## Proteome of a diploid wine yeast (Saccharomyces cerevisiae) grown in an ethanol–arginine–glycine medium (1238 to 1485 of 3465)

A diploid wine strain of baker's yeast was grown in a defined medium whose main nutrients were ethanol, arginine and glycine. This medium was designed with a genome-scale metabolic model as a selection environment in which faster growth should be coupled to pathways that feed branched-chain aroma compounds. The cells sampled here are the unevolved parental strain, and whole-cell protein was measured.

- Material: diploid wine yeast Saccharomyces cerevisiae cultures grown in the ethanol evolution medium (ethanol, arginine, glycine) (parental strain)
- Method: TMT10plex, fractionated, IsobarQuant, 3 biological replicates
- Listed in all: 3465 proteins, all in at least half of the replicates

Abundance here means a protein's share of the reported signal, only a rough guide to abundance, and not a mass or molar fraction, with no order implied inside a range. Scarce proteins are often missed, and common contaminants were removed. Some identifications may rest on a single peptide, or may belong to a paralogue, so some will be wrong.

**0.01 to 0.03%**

| Symbol | Accession |
| --- | --- |
| AAC3 | P18238 |
| ADH5 | P38113 |
| ADI1 | Q03677 |
| ADK2 | P26364 |
| ADP1 | P25371 |
| AGX1 | P43567 |
| AIM18 | P38884 |
| AIM29 | P36154 |
| ARO7 | P32178 |
| ARO9 | P38840 |
| ARP5 | P53946 |
| ARX1 | Q03862 |
| ATP18 | P81450 |
| AVO1 | Q08236 |
| AVT3 | P36062 |
| BIK1 | P11709 |
| BMS1 | Q08965 |
| BNA2 | P47125 |
| BNI4 | P53858 |
| BNI5 | P53890 |
| BOI2 | P39969 |
| BUR6 | P40096 |
| CCT5 | P40413 |
| CCT8 | P47079 |
| CKI1 | P20485 |
| CNM67 | P53865 |
| COQ8 | P27697 |
| COX20 | Q04935 |
| COX9 | P07255 |
| CPR4 | P25334 |
| CUE3 | P53137 |
| CWC24 | P53769 |
| CYM1 | P32898 |
| CYT2 | Q00873 |
| DBP5 | P20449 |
| DDR48 | P18899 |
| DEP1 | P31385 |
| DIC1 | Q06143 |
| DID2 | P69771 |
| ECM38 | Q05902 |
| EMC1 | P25574 |
| EMC10 | Q12025 |
| ERG1 | P32476 |
| ERG25 | P53045 |
| ERG9 | P29704 |
| ERV29 | P53337 |
| FAA4 | P47912 |
| FAB1 | P34756 |
| FAR8 | Q05040 |
| FCF2 | Q12035 |
| FCY1 | Q12178 |
| FMP45 | Q07651 |
| FPR4 | Q06205 |
| FUN30 | P31380 |
| GAS3 | Q03655 |
| GCD11 | P32481 |
| GET3 | Q12154 |
| GIP4 | P39732 |
| GND2 | P53319 |
| GSC2 | P40989 |
| GTF1 | P53260 |
| GYL1 | Q04322 |
| HEL2 | Q05580 |
| HEM1 | P09950 |
| HGH1 | P48362 |
| HIS1 | P00498 |
| HOS4 | P40480 |
| HPC2 | Q01448 |
| HSP150 | P32478 |
| HTA1 | P04911 |
| HXT5 | P38695 |
| IFH1 | P39520 |
| IGD1 | P43598 |
| IGO2 | Q9P305 |
| IKI3 | Q06706 |
| ISN1 | Q99312 |
| ISW2 | Q08773 |
| JIP4 | Q03361 |
| KES1 | P35844 |
| KNS1 | P32350 |
| KRR1 | P25586 |
| KXD1 | P53158 |
| LRP1 | P38801 |
| LSB3 | P43603 |
| LSB5 | P25369 |
| LSG1 | P53145 |
| MAP2 | P38174 |
| MBR1 | P23493 |
| MEF2 | P39677 |
| MET13 | P53128 |
| MET2 | P08465 |
| MHO1 | P47085 |
| MIC19 | P43594 |
| MIR1 | P23641 |
| MIT1 | P40002 |
| MNN1 | P39106 |
| MNP1 | P53163 |
| MOD5 | P07884 |
| MPD2 | Q99316 |
| MRP2 | P10663 |
| MRP21 | P38175 |
| MRPS16 | Q02608 |
| MRPS17 | Q03246 |
| MRPS28 | P21771 |
| MRPS9 | P38120 |
| MSC7 | P38694 |
| MSF1 | P08425 |
| MSY1 | P48527 |
| MTR4 | P47047 |
| MUD2 | P36084 |
| MYO1 | P08964 |
| MYO2 | P19524 |
| NCB2 | Q92317 |
| NCE102 | Q12207 |
| NCP1 | P16603 |
| NHA1 | Q99271 |
| NHP10 | Q03435 |
| NHP6A | P11632 |
| NIT3 | P49954 |
| NOP6 | Q07623 |
| NPR1 | P22211 |
| NUP145 | P49687 |
| NUP157 | P40064 |
| NUP188 | P52593 |
| NVJ2 | Q06833 |
| ODC2 | Q99297 |
| OLE1 | P21147 |
| OMA1 | P36163 |
| OXA1 | P39952 |
| PBY1 | P38254 |
| PET123 | P17558 |
| PFK26 | P40433 |
| PHM7 | Q12252 |
| PHO4 | P07270 |
| PIR3 | Q03180 |
| PKH1 | Q03407 |
| POL30 | P15873 |
| POL5 | P39985 |
| POX1 | P13711 |
| PPN1 | Q04119 |
| PRE8 | P23639 |
| PRK1 | P40494 |
| PRO3 | P32263 |
| PRP2 | P20095 |
| PSG1 | P36081 |
| PSH1 | Q12161 |
| PST1 | Q12355 |
| PSY4 | P38193 |
| PTC6 | P25646 |
| QCR10 | P37299 |
| RAP1 | P11938 |
| RFC1 | P38630 |
| RGD1 | P38339 |
| RIX7 | Q07844 |
| RML2 | P32611 |
| RNT1 | Q02555 |
| RPA34 | P47006 |
| RPC82 | P32349 |
| RPL24A | P04449 |
| RPP2A | P05319 |
| RPS12 | P48589 |
| RRP15 | Q06511 |
| RRP17 | Q04031 |
| RRP7 | P25368 |
| RSC30 | P38781 |
| RSC4 | Q02206 |
| RSM19 | P53733 |
| RSM27 | P53305 |
| RTK1 | Q12100 |
| SAM2 | P19358 |
| SAR1 | P20606 |
| SCM4 | P32564 |
| SDH5 | Q08230 |
| SDS22 | P36047 |
| SDS24 | P38314 |
| SEC14 | P24280 |
| SEC18 | P18759 |
| SEC9 | P40357 |
| SET3 | P36124 |
| SFC1 | P33303 |
| SFL1 | P20134 |
| SIR4 | P11978 |
| SKI2 | P35207 |
| SLC1 | P33333 |
| SLF1 | Q12034 |
| SNF1 | P06782 |
| SNF2 | P22082 |
| SNU71 | P53207 |
| SOL1 | P50278 |
| SPG4 | Q04438 |
| SPP381 | P38282 |
| SPT2 | P06843 |
| SQS1 | P53866 |
| SRM1 | P21827 |
| SRP40 | P32583 |
| SSO2 | P39926 |
| SVP26 | P38869 |
| SYF2 | P53277 |
| SYO1 | Q07395 |
| TAF4 | P50105 |
| THP2 | O13539 |
| TIF34 | P40217 |
| TLG2 | Q08144 |
| TOH1 | P46992 |
| TOM22 | P49334 |
| TOP1 | P04786 |
| TPO3 | Q06451 |
| TRR1 | P29509 |
| TRS23 | Q03784 |
| TRX2 | P22803 |
| TSC11 | P40061 |
| TUM1 | Q08686 |
| UBC8 | P28263 |
| UBC9 | P50623 |
| USE1 | P53146 |
| UTP23 | Q12339 |
| UTR1 | P21373 |
| VAC7 | P53950 |
| VHS2 | P40463 |
| VHS3 | Q08438 |
| VIP1 | Q06685 |
| VMA7 | P39111 |
| VPS17 | P32913 |
| VPS24 | P36095 |
| VPS45 | P38932 |
| WHI3 | P34761 |
| WRS1 | Q12109 |
| WTM2 | Q12206 |
| XDJ1 | P39102 |
| YAK1 | P14680 |
| YAR066W | P0CX18 |
| YBL029C-A | Q3E756 |
| YCK2 | P23292 |
| YCR016W | P25617 |
| YDL144C | Q07589 |
| YER079W | P40052 |
| YER156C | P40093 |
| YET3 | Q07451 |
| YJU3 | P28321 |
| YKL018C-A | Q3E7A7 |
| YKR070W | P36151 |
| YLR345W | Q06137 |
| YOR131C | Q12486 |
| YOR283W | Q12040 |
| YPK2 | P18961 |
| YPL107W | Q02873 |
| YPL245W | Q12179 |
| ZDS1 | P50111 |